Homo sapiens ZNF649 (Zinc finger protein 649) [Q9BS31]

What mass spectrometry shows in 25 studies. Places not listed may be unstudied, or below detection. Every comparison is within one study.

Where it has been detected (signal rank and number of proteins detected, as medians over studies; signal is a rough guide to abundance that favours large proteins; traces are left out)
- prostate tumor orthograft (Homo sapiens with Mus musculus)	no. 1600 of 3100 (1 study)
- Merkel cell carcinoma xenograft tumor (Homo sapiens with Mus musculus)	no. 3000 of 11000 (1 study)
- embryoid bodies	no. 3800 of 9500 (1 study)
- HUVEC	no. 3700 of 6500 (1 study)
- iPSC-derived cardiomyocytes	no. 4900 of 11000 (1 study)
- trophectoderm-like cells	no. 4500 of 8600 (1 study)
- embryonic stem cells	no. 4600 of 8900 (1 study)
- induced pluripotent stem cells	no. 4500 of 7900 (8 studies, middle half 4100 to 4800)
- SNU-C5 cells (Homo sapiens with Escherichia coli)	no. 5600 of 9100 (1 study)
- SNU-C5 cells	no. 5400 of 8000 (1 study)
- foreskin fibroblasts	no. 6200 of 8800 (1 study)
- SK-MEL-28 cells	no. 7200 of 11000 (1 study)

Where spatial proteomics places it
- nucleus	NCI-H1975 cells, NCI-H2009 cells

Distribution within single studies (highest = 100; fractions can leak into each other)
- HCC1187 cells 100, HCC1937 cells 88, BT-549 cells 82, HCC70 cells 72, down to MCF7 cells 24
- CAL-51 cells 100, HCC1143 cells 58, HCC38 cells 57, BT-20 cells 48, down to MDA-MB-157 cells 21
- HCC1937 cells 100, MDA-MB-453 cells 98, HCC1599 cells 73, SUM185PE cells 66, down to HCC2157 cells 40
- embryonic stem cells 100, embryoid bodies 64, foreskin fibroblasts 48
- DND-41 cells 100, MOLT-3 cells 98, P30-OHKUBO cells 94, 697 cells 93, down to MN-60 cells 15

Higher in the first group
- auxin-induced UPF1 depletion (12 h) vs DMSO — human HCT116 cells with auxin-inducible degron-tagged UPF1 — 1.7-fold (n=3)
- auxin-induced UPF1 depletion (15 h) vs DMSO — human HCT116 cells with auxin-inducible degron-tagged UPF1 — 2.4-fold (n=5)
- auxin-induced UPF1 depletion (24 h) vs DMSO — human HCT116 cells with auxin-inducible degron-tagged UPF1 — 2.8-fold (n=4)
- iPSC 201B7 vs parental dermal fibroblasts — human induced pluripotent stem cells 201B7 vs human dermal fibroblasts HDF1388 in culture — quantified only in iPSC (n=3)

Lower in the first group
- cortical organoids (IDMA medium) vs undifferentiated iPSCs — 10-week cortical organoids differentiated from human induced pluripotent stem cells vs human induced pluripotent stem cells (UCLiOO017-A-1 line) — quantified only in iPSC (n=3)
- embryoid bodies vs iPSCs — embryoid bodies differentiated from human hi12 iPSCs vs human hi12 induced pluripotent stem cells — 1.6-fold (n=3)
- embryoid body differentiation vs undifferentiated stem cells — embryoid bodies differentiated from human HS980 embryonic stem cells vs human HS980 embryonic stem cells — 1.6-fold (n=3)
- induced hepatocytes vs iPSCs, both control — induced hepatocytes differentiated from human iPSCs in culture vs human induced pluripotent stem cells — 5.6-fold (n=5)
- day 7 of neuronal induction vs undifferentiated iPSCs — human iPSC-derived cells carrying doxycycline-inducible NGN2, cultured feeder-free — quantified only in iPSC (n=3)
- day 14 of neuronal induction vs undifferentiated iPSCs — human iPSC-derived cells carrying doxycycline-inducible NGN2, cultured feeder-free — quantified only in iPSC (n=3)
- day 17 of differentiation vs day 0 — human induced pluripotent stem cells differentiated into keratinocytes in culture — 5.3-fold (n=5)
- day 3 of neuronal differentiation vs undifferentiated iPSCs — human KOLF2.1J iPSCs differentiated into neurons in culture — 3.2-fold (n=5)
- day 7 of neuronal differentiation vs undifferentiated iPSCs — human KOLF2.1J iPSCs differentiated into neurons in culture — 4.4-fold (n=5)
- day 10 of neuronal differentiation vs undifferentiated iPSCs — human KOLF2.1J iPSCs differentiated into neurons in culture — 3.5-fold (n=5)
- day 14 of neuronal differentiation vs undifferentiated iPSCs — human KOLF2.1J iPSCs differentiated into neurons in culture — 3.7-fold (n=5)
- day 21 of neuronal differentiation vs undifferentiated iPSCs — human KOLF2.1J iPSCs differentiated into neurons in culture — 5-fold (n=5)
- IFN-γ (24 h) vs no IFN-γ, both with PTP4A1 siRNA — human NCI-H1944 lung adenocarcinoma cells — 1.4-fold (n=3)
- acidic pH 6.4 vs pH 7.4, both in hypoxia — human SW1222 colorectal cancer cells — 3.1-fold (n=3)
- 2% DMSO vs N2B27 medium without DMSO — human naive pluripotent stem cells differentiated in 2D culture toward trophectoderm — 1.8-fold

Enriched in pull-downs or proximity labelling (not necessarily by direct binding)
- MFN2 pull-down vs IgG control pull-down, in wild-type cells — anti-MFN2 immunoprecipitations from human MShef11 embryonic stem cells vs anti-IgG control immunoprecipitations from human MShef11 embryonic stem cells — quantified only in WT MFN2 IP (n=3)

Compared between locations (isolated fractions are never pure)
- foreskin fibroblasts vs HS980 embryonic stem cells — Homo sapiens — 2.1-fold lower (n=3)

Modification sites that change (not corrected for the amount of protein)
- S75 phosphorylation (Q9BS31): 4 days vs 0 min of differentiation — human pluripotent stem cells differentiating into cerebral organoids — 2-fold lower (n=4)
- S75 phosphorylation (Q9BS31): 8 days vs 0 min of differentiation — human pluripotent stem cells differentiating into cerebral organoids — 2.1-fold lower (n=4)